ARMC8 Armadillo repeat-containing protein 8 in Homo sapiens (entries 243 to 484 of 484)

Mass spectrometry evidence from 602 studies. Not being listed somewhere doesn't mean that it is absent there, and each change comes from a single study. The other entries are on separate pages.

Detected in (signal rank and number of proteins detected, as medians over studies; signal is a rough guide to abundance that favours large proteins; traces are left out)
  Flp-In T-REx 293 cells: #3700 of 8300 (1 study)
  lung: #3800 of 8800 (3 studies, 3100 to 4200)
  iPSC-derived endothelial cells: #3400 of 6700 (1 study)
  aortic endothelial cells: #3800 of 8600 (1 study)
  cultured cancer cells: #3700 of 8300 (1 study)
  IGROV1 cells: #2900 of 5200 (1 study)
  LS1034 cells: #3600 of 7900 (1 study)
  OVSAHO cells: #2900 of 5000 (1 study)
  myocardium: #3200 of 6000 (1 study)
  A375 cells: #3400 of 6800 (7 studies, 3100 to 4100)
  iPSC-derived cardioids: #2800 of 4600 (1 study)
  skin: #3000 of 5200 (1 study)
  iPSC-derived macrophages: #3500 of 7200 (2 studies, 2000 to 5000)
  Hep3B2.1-7 cells: #3400 of 6600 (1 study)
  T-ALL cells: #3600 of 7500 (1 study)
  brain endothelial cells: #3800 of 8500 (1 study)
  A549-hACE2 cells: #3400 of 6700 (1 study)
  kidney endothelial cells: #3800 of 8500 (1 study)
  MDA-MB-468 cells: #3400 of 6700 (3 studies, 2900 to 3800)
  Burkitt lymphoma tumor: #2900 of 4900 (1 study)
  blood outgrowth endothelial cells: #3800 of 8300 (1 study)
  neutrophils: #3000 of 5000 (1 study)
  SH-SY5Y cells: #3700 of 8000 (10 studies, middle half 3400 to 4100)
  hippocampus: #2900 of 4800 (1 study)
  ovarian tumor: #3600 of 7300 (3 studies, 3000 to 3900)
  SK-MEL-147 cells: #3800 of 8000 (1 study)
  glioma stem cells: #3900 of 8500 (2 studies)
  MRC-5 cells (Homo sapiens with Simian adenovirus Y25 with Severe acute respiratory syndrome coronavirus 2): #3200 of 5900 (1 study)
  A549 cells (Homo sapiens with Influenza A virus): #4000 of 8800 (2 studies, 3400 to 4600)
  kidney cortex: #3300 of 6200 (1 study)
  Ewing sarcoma xenograft tumors (Homo sapiens with Mus musculus): #3200 of 5600 (1 study)
  liver sinusoidal endothelial cells: #3500 of 6800 (1 study)
  CD34+ hematopoietic stem/progenitor cells: #3500 of 7000 (1 study)
  organotypic epidermis: #3500 of 6700 (1 study)
  A549-ACE2 cells: #3400 of 6300 (1 study)
  substantia nigra: #3100 of 5200 (1 study)
  U-87 MG cells: #3800 of 7900 (2 studies, 3300 to 4200)
  craniopharyngioma: #3100 of 5300 (1 study)
  cortical organoids: #3000 of 4800 (3 studies, 1800 to 3300)
  brain microvascular endothelial cells: #3000 of 5100 (4 studies, 1900 to 3700)
  cerebral organoids: #3500 of 6800 (5 studies, 1900 to 4700)
  Huh7 cells (Homo sapiens with Severe acute respiratory syndrome coronavirus 2): #3700 of 7600 (1 study)
  OE33 cells: #3100 of 5500 (1 study)
  brainstem: #2700 of 4000 (1 study)
  prostate cancer cells: #4200 of 9600 (1 study)
  lung endothelial cells: #3900 of 8500 (1 study)
  adrenal gland: #3600 of 6900 (2 studies, 3100 to 4100)
  intestinal epithelial cell monolayers: #3200 of 5500 (1 study)
  MRC-5 cells: #3300 of 5900 (1 study)
  Kasumi-1 cells: #2900 of 4500 (3 studies, 2300 to 3100)
  HFFF-TERT fibroblasts (Homo sapiens with human cytomegalovirus): #3300 of 5800 (1 study)
  cardiac endothelial cells: #3900 of 8400 (1 study)
  occipital artery: #2800 of 4200 (1 study)
  293T cells: #3700 of 7600 (1 study)
  cervical squamous cell carcinoma cells: #3400 of 6300 (1 study)
  induced pluripotent stem cells: #3800 of 7800 (12 studies, middle half 3000 to 4100)
  MKL-1 cells (Homo sapiens with Merkel cell polyomavirus): #2700 of 3900 (1 study)
  HT-29 cells: #3900 of 8300 (4 studies, 2700 to 4700)
  iPSC-derived midbrain progenitor cells: #3500 of 6700 (1 study)
  UM-UC-3 cells: #3100 of 5200 (1 study)
  T-REx-293 cells: #3600 of 7100 (2 studies, 3200 to 4100)
  MIA PaCa-2 cells: #3500 of 6500 (6 studies, 2500 to 3900)
  colorectal cancer organoids: #3400 of 6200 (1 study)
  AC16 cells: #3500 of 6500 (2 studies, 3400 to 3600)
  AsPC-1 cells: #3500 of 6700 (1 study)
  293T cells (Homo sapiens with Severe acute respiratory syndrome coronavirus 2): #3800 of 7600 (1 study)
  pericytes: #3500 of 6500 (1 study)
  liver metastasis: #3600 of 7000 (1 study)
  mammary xenograft tumor (Homo sapiens with Mus musculus): #3900 of 8100 (1 study)
  OVCAR-8 cells: #3500 of 6300 (2 studies, 2800 to 4200)
  BE(2)-C cells: #3800 of 7400 (1 study)
  lung tumor: #3400 of 5900 (2 studies, 2600 to 4100)
  NT2-D1 cells: #3000 of 4800 (1 study)
  intestinal organoid monolayers (Homo sapiens with microbial community): #3500 of 6300 (1 study)
  Huh7 cells (Homo sapiens with SARS coronavirus): #3500 of 6500 (1 study)
  A1847 cells: #2900 of 4400 (1 study)
  temporal artery: #2900 of 4200 (1 study)
  LNCaP cells: #3500 of 6300 (5 studies, 600 to 5200)
  BJ-5ta cells: #3600 of 6400 (1 study)
  neural progenitor cells: #3800 of 7300 (3 studies, 3500 to 3900)
  LP-1 cells: #4000 of 8100 (1 study)
  gastric cancer cell lines: #3900 of 7500 (1 study)
  SU.86.86 cells: #4000 of 7900 (1 study)
  SNU-423 cells: #3600 of 6600 (1 study)
  endothelial colony forming cells: #4100 of 8300 (1 study)
  MDA-MB-231-LM2 cells: #3400 of 5600 (1 study)
  iPSC-derived retinal pigment epithelium: #3900 of 7600 (1 study)
  head and neck squamous cell carcinoma tumor: #4300 of 9200 (1 study)
  K029A cells: #3700 of 6600 (1 study)
  DKFZ-BT66 cells: #3400 of 5700 (1 study)
  dermal lymphatic endothelial cells: #3100 of 4600 (1 study)
  glioblastoma cells: #3900 of 7200 (3 studies, 2300 to 3900)
  skin tumor: #3700 of 6500 (1 study)
  MCF10A cells: #3900 of 7200 (5 studies, 3200 to 4400)
  skull bone marrow: #3000 of 4300 (1 study)
  HepG2 cells: #4100 of 8000 (10 studies, middle half 3500 to 4500)
  MelJuSo cells: #3700 of 6700 (1 study)
  U-937 cells: #3700 of 6400 (3 studies, 2700 to 3800)
  LX-2 cells: #3900 of 7300 (2 studies, 3800 to 4000)
  MFM223 and MDA-MB-231 cells: #3800 of 6900 (1 study)
  WM239A cells: #3900 of 7200 (1 study)
  hippocampal graft (Homo sapiens with Mus musculus): #4000 of 7600 (1 study)
  U1 cells (Homo sapiens with Human immunodeficiency virus 1): #3700 of 6400 (1 study)
  umbilical vein endothelial cells: #3600 of 6200 (2 studies, 3600 to 3700)
  OECM-1 cells: #3800 of 6700 (1 study)
  Ewing sarcoma cells: #4000 of 7300 (1 study)
  pancreatic neuroendocrine neoplasm: #3900 of 7000 (1 study)
  iPSC-derived midbrain dopaminergic neurons: #3800 of 6800 (2 studies, 3700 to 4000)
  KBM-7 cells: #4100 of 7500 (1 study)
  retinal pigment epithelium: #4000 of 7100 (1 study)
  H441 cells: #4100 of 7700 (2 studies, 3900 to 4400)
  HEK293 cells: #4000 of 7200 (24 studies, middle half 3100 to 4600)
  colon mucosa: #3300 of 4900 (1 study)
  iPSC-derived cardiomyocytes: #3800 of 6400 (4 studies, 2600 to 4100)
  stem cell-derived cerebral organoids: #3500 of 5600 (1 study)
  pluripotent stem cells: #3500 of 5600 (1 study)
  differentiated neural progenitor cells: #3600 of 5900 (1 study)
  iPSC-derived cardiac cells: #3900 of 6800 (1 study)
  JeKo-1 cells: #3500 of 5500 (1 study)
  left ventricle: #3900 of 6700 (2 studies)
  RCC4 cells: #3800 of 6300 (1 study)
  iPSC-derived dopaminergic neurons: #4500 of 8800 (1 study)
  A-498 cells: #4100 of 7400 (1 study)
  N/TERT-1 keratinocytes: #4000 of 6900 (1 study)
  A673 cells: #3700 of 5900 (2 studies, 3400 to 3900)
  SK-N-BE(2) cells: #4200 of 7600 (1 study)
  brain: #3400 of 5100 (3 studies, 2200 to 3500)
  KCNR cells: #4500 of 8700 (1 study)
  neural stem cells: #4400 of 8400 (2 studies, 3700 to 5100)
  A549 cells: #4200 of 7400 (14 studies, middle half 3000 to 4400)
  H460 cells: #3900 of 6500 (1 study)
  SW620 cells: #4000 of 6800 (3 studies, 2900 to 4700)
  pericytes (Homo sapiens with Human immunodeficiency virus 1 with Severe acute respiratory syndrome coronavirus 2): #3900 of 6500 (1 study)
  breast: #3700 of 5900 (1 study)
  astrocytes: #3600 of 5600 (1 study)
  enteroids: #3900 of 6300 (1 study)
  BT-549 cells: #4200 of 7200 (2 studies, 3800 to 4500)
  hepatocytes: #3500 of 5200 (1 study)
  keratinocytes: #3400 of 4900 (1 study)
  Mast97 cells: #4600 of 8700 (1 study)
  double-positive cells: #3700 of 5800 (1 study)
  cerebral cortex: #3700 of 5500 (2 studies, 3600 to 3700)
  cardiac organoids: #4000 of 6600 (1 study)
  neurons: #3800 of 5800 (1 study)
  astrocytes (Homo sapiens with Severe acute respiratory syndrome coronavirus 2): #3700 of 5600 (1 study)
  SNU-C5 cells (Homo sapiens with Escherichia coli): #4800 of 9100 (1 study)
  esophagus: #3800 of 5900 (2 studies)
  astrocytes (Homo sapiens with Human immunodeficiency virus 1 with Severe acute respiratory syndrome coronavirus 2): #3700 of 5600 (1 study)
  EBC-1 cells: #4200 of 7100 (1 study)
  colon cancer cells: #3900 of 6100 (1 study)
  pericytes (Homo sapiens with Severe acute respiratory syndrome coronavirus 2): #4100 of 6500 (1 study)
  HMC3 cells: #4500 of 8100 (2 studies, 3600 to 5400)
  liver: #3700 of 5300 (5 studies, 2900 to 3900)
  DKFZ-BT40 cells: #3800 of 5600 (1 study)
  hepatic stellate cells: #4000 of 6400 (1 study)
  HEK293T cells (Homo sapiens with Severe acute respiratory syndrome coronavirus 2): #3700 of 5200 (1 study)
  Ramos cells: #4100 of 6700 (2 studies, 3700 to 4600)
  MAST109 cells: #4700 of 8700 (1 study)
  SK-N-BE(2) cells (Homo sapiens with Human alphaherpesvirus 3): #3800 of 5600 (1 study)
  SNU-C5 cells: #4500 of 8000 (1 study)
  induced hepatocytes: #3900 of 5900 (1 study)
  HEL cells: #3800 of 5500 (1 study)
  colorectal tumor: #5100 of 10000 (1 study)
  choroid plexus organoids: #4200 of 6300 (1 study)
  skin organoid epidermis: #4400 of 7100 (1 study)
  NCI-H2030 cells: #4200 of 6200 (1 study)
  GAMG cells: #4500 of 7000 (2 studies)
  MD55A3 cells: #4700 of 7700 (1 study)
  tumor: #4300 of 6200 (1 study)
  iPSC-derived astrocytes (Homo sapiens with JC polyomavirus): #4800 of 7600 (1 study)
  transplanted colon organoids: #4500 of 6700 (1 study)
  patient-derived tumoroids: #4500 of 6600 (1 study)
  QBI-293 cells: #4600 of 7000 (1 study)
  colon goblet cells: #4600 of 6800 (1 study)
  SEM cells: #5400 of 8100 (1 study)

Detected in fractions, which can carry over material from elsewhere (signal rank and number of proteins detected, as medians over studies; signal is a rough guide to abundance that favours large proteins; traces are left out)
  metastatic melanoma tissue, extracellular vesicles: #1000 of 6000 (1 study)
  foreskin fibroblasts, nucleus: #1100 of 4500 (1 study)

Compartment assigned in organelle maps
  cytosol: NCI-H1975 cells, HEK293 cells
  cytosol, including cytoskeleton: U251 cells

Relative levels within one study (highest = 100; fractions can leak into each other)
  SET-2 cells 100, THP-1 cells 100, KG-1 cells 90, SKM-1 cells 86, down to HL-60 cells 21
  PEER cells 100, MOLT-16 cells 75, TALL-104 cells 71, MOLT-13 cells 71, down to TANOUE cells 43
  COR-L24 cells 100, TT cells 71, KYSE-270 cells 57, SU.86.86 cells 28
  LPS141 cells 100, SK-MEL-2 cells 90, A431 cells 86, NCI-H1975 cells 78, down to NCI-H2030 cells 42
  HPAC cells 100, PANC-1 cells 99, Panc 10.05 cells 97, SW1990 cells 87, down to MIA PaCa-2 cells 42
  PH5CM-LTb1 cells 100, PH5CH-LTm cells 100, Hep3B cells 89, PH5CH cells 85, down to HuH-1 cells 47
  CaOV3 cells 100, NIH:OVCAR-3 cells 61, KURAMOCHI cells 61, SK-OV-3 cells 59, down to OVSAHO cells 38
  bone marrow reticulocytes 100, reticulocytes 23
  fractions of neural stem cells: cytosol 100, whole 77, nucleus 38
  fractions of MDA-MB-231 cells: small extracellular vesicles 100, blebbisomes 80, motile vesicles 57, large extracellular vesicles 50

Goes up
  human ASC/TERT1 adipose-derived mesenchymal stem cells carrying an empty vector | osteogenic induction for 14 days vs growth medium (day 0), mock control cells | 1.5-fold (n=3)
  human bone marrow reticulocytes vs human circulating reticulocytes isolated from peripheral blood | bone marrow (immature) reticulocytes vs circulating reticulocytes | 3.9-fold (n=4)
  primary human brain microvascular endothelial cells | paraquat (100 µM, 24 h) vs untreated | 2.8-fold (n=3)
  human HCC827 lung adenocarcinoma cells | gefitinib-resistant HCC827/GR vs parental HCC827 | 6.6-fold (n=3)
  human HEK293 cells | ATP5F1B knockout vs wild type | 1.6-fold (n=3)
  human embryonic stem cell-derived skeletal muscle myotubes (GENEA016 line) differentiated in culture | testosterone, follistatin and myokine cocktail combined vs untreated | 1.6-fold (n=3)
  human embryonic stem cell-derived skeletal muscle myotubes (GENEA016 line) differentiated in culture | follistatin vs untreated | 1.6-fold (n=3)
  human iPSC-derived cells carrying doxycycline-inducible NGN2, cultured feeder-free | day 7 of neuronal induction vs undifferentiated iPSCs | 1.5-fold (n=3)
  human iPSC-derived cardiomyocytes | day 60 vs day 5 of maturation, cTnC D65A mutant | 2.4-fold (n=3)
  liver tissue from patients with hepatocellular carcinoma | hepatocellular carcinoma tumor vs adjacent non-tumor tissue | 2.3-fold (n=124)
  human MCF10A cells | TGF-β1 (10 days) vs untreated | 1.3-fold (n=2)
  primary human myotubes differentiated in culture from skeletal muscle myoblasts in serum-free medium | IGF1 supplementation vs none, day 3 of differentiation | 1.5-fold (n=4)
  primary human myotubes differentiated in culture from skeletal muscle myoblasts in serum-free medium | day 10 vs day 1 of differentiation, without IGF1 | 1.5-fold (n=4)
  human PaTu-8902 pancreatic cancer cells | 5 uM brequinar (7 days) vs DMSO | 1.4-fold (n=3)
  human induced pluripotent stem cell-derived retinal pigment epithelium monolayers | 12 h after enzymatic dissociation vs undissociated monolayer | 1.3-fold (n=3)
  human induced pluripotent stem cell-derived retinal pigment epithelium monolayers | 48 h after enzymatic dissociation vs undissociated monolayer | 1.3-fold (n=3)
  human SH-SY5Y neuroblastoma cells | differentiated vs undifferentiated, wild type | 1.6-fold (n=3)
  human SH-SY5Y neuroblastoma cells | retinoic acid then retinoic acid plus TPA in 3% FBS for 6 days vs undifferentiated | 1.8-fold (n=3)
  undifferentiated human THP-1 monocytic cells | 20 nm ammonium gold nanoparticles (15 µg/mL, 24 h) vs untreated | 1.5-fold (n=3)

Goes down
  human A549 cells | NS1 G184R vs NS1 G184 virus (dsRNA-binding mutant, F103/M106 background) | quantified only in dsRBD mutant FM G184 (n=6)
  human HEK293 cells | MRPS27 knockout vs wild type | quantified only in wild-type (n=4)
  human HL-60 acute myeloid leukemia cells | venetoclax-azacitidine resistant subline vs parental | 1.5-fold (n=4)
  human imBMEP-A immortalized bone marrow erythroid progenitor cells | day 7 vs day 0 of differentiation | 2.7-fold (n=8)
  human induced pluripotent stem cells 201B7 vs human dermal fibroblasts HDF1388 in culture | iPSC 201B7 vs parental dermal fibroblasts | 3.4-fold (n=3)
  human Ff-I01 iPSCs differentiated into hepatocyte-like cells in 2D culture | day 7 of differentiation vs day 0 iPSCs | 1.6-fold (n=3)
  human Ff-I01 iPSCs differentiated into hepatocyte-like cells in 2D culture | day 9 of differentiation vs day 0 iPSCs | 1.4-fold (n=3)
  human Ff-I01 iPSCs differentiated into hepatocyte-like cells in 2D culture | day 11 of differentiation vs day 0 iPSCs | 1.3-fold (n=3)
  human Ff-I01 iPSCs differentiated into hepatocyte-like cells in 2D culture | day 17 of differentiation vs day 0 iPSCs | 1.6-fold (n=2)
  formalin-fixed paraffin-embedded pancreas tissue from people | acinar cell carcinoma vs normal | 2-fold (n=9)
  human SW620 colorectal adenocarcinoma cells | Pladienolide B (1.5 nM, 48 h) vs untreated | 1.3-fold (n=3)
  human U251 glioblastoma cells under continuous temozolomide treatment | temozolomide for 6 days vs untreated | 1.7-fold (n=5)

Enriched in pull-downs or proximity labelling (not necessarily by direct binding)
  StcE E447D mucin pull-downs from human Capan-2 pancreatic cancer cell lysate vs human Capan-2 pancreatic cancer cell lysate | StcE E447D pull-down vs unenriched lysate | 30-fold (n=3)
  anti-FLAG pull-downs from human HEK293 cells | 3xFLAG-UBE2H WT pull-down vs mock | 140-fold (n=3)
  Strep-Tactin pull-downs from human HEK293T cell lysate | ubiquitin pull-down vs empty beads | 260-fold (n=3)
  Strep-Tactin pull-downs from human HEK293T whole cell extract | Strep-tagged ubiquitin pull-down vs empty beads | 120-fold (n=3)
  Strep/FLAG-tag pull-downs from human HEK293T cells | LCA5 pull-down vs RAF1 control pull-down, in Cas9 control cells | 52-fold (n=4)
  Strep/FLAG-tag pull-downs from human HEK293T cells | LCA5 pull-down vs RAF1 control pull-down, in TTC30B knockout cells | 74-fold (n=4)
  Strep/FLAG-tag pull-downs from human HEK293T cells | LCA5 pull-down vs RAF1 control pull-down, in TTC30A/B double knockout cells | 84-fold (n=4)
  anti-myc pull-downs from human HEK293T cells | EMC1-myc (Bpa variants) pull-down vs empty vector control | 3.1-fold (n=4)
  native mononucleosome chromatin immunoprecipitates from human HEK293T cells | VPS72 antibody IP vs GFP antibody IP | quantified only in VPS72 IP (n=2)
  anti-IgG, anti-CXXC1 and anti-SETD1 immunoprecipitations from human multiple myeloma cells | CXXC1 pull-down vs IgG control | 4.3-fold (n=4)
  anti-FLAG pull-downs from human OVCAR5 cells | FLAG-CT45 pull-down vs FLAG alone | 2.1-fold (n=3)
  anti-V5 pull-downs from human OVCAR5 ovarian cancer cells | V5-CT45 pull-down vs V5 alone | quantified only in OVCAR5 V5-CT45 (n=3)
  pull-downs from nuclear and chromatin lysates of human THP-1 cells | CDK11 pull-down vs rabbit IgG, DMSO-treated cells | quantified only in CDK11 DMSO (n=3)
  pull-downs from nuclear and chromatin lysates of human THP-1 cells | CDK11 pull-down vs rabbit IgG, OTS964-treated cells | quantified only in CDK11 OTS964 (n=3)

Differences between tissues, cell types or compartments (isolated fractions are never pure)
  cortical brain tissue of healthy adult humans | isolated cerebral vessels vs bulk cortical tissue | 6-fold higher (n=4)
  Homo sapiens foreskin fibroblasts | nuclear vs cytoplasmic fraction, mock-infected | 4-fold higher (n=3)
  Homo sapiens | HCT116 vs HCT15 cells, both with BSA vehicle | 2-fold lower (n=6)
  Homo sapiens | KURAMOCHI vs OVSAHO cells | 1.6-fold higher (n=6)
  Homo sapiens | KURAMOCHI vs CAOV3 cells | 1.7-fold lower (n=6)
  extracellular vesicles from human MDA-MB-231 breast cancer cells | MoVes vs small EVs | 1.6-fold lower (n=3)
  human neural stem cells | nucleus vs whole cell input | 1.9-fold lower (n=4)
  human neural stem cells | nucleus vs cytosol | 2.4-fold lower (n=4)